flgD (Basal-body rod modification protein FlgD) in Pseudomonas aeruginosa

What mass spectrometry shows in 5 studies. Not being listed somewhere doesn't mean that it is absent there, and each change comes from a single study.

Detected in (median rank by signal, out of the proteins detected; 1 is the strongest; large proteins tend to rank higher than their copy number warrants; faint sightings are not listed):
cultured cells: #2300 of 3300 (3 studies, 980 to 3100)

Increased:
nutrient-replete growth vs 48 h nitrogen starvation [Pseudomonas aeruginosa UCBPP-PA14 cells in MOPS minimal medium]: 2.6x (n=4)

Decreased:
60 min vs 0 min after spectinomycin, in wild type [Pseudomonas aeruginosa PAO1 cells grown in LB]: 1.7x (n=3)
24 h carbon starvation (after nitrogen starvation) vs 48 h nitrogen starvation [Pseudomonas aeruginosa UCBPP-PA14 cells in MOPS minimal medium]: 2.7x (n=4)
10 µM D3 vs DMSO [Pseudomonas aeruginosa PAO1 cells]: 2.1x (n=4)